== Homo sapiens ADSS (Adenylosuccinate synthetase isozyme 2) ==

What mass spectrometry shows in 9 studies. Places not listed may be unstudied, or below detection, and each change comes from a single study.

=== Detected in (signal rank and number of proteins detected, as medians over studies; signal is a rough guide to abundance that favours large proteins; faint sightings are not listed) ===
* brain microvascular endothelial cells	#300 of 4400 (2 studies, 230 to 360)
* NALM-6 cells	#960 of 8100 (1 study)
* coronary artery smooth muscle cells	#970 of 3600 (2 studies, 840 to 1100)
* hTERT-BJ-5ta fibroblasts	#810 of 2300 (1 study)
* blood platelets	#1200 of 4100 (1 study)

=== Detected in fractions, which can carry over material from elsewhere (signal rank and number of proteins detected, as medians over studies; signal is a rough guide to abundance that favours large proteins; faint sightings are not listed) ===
* NCI-H2081 cells, culture medium	#240 of 1400 (1 study)
* HCC4018 cells, culture medium	#290 of 1500 (1 study)
* brain microvascular endothelial cells, extracellular vesicles	#620 of 2900 (1 study)

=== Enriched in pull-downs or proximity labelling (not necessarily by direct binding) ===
* anti-FLAG (FLAG-TCF7L1) pull-down vs IgG control, in chromatin immunoprecipitates from doxycycline-induced human H9-TCF7L1 embryonic stem cells: quantified only in FLAG-TCF7L1 (n=3)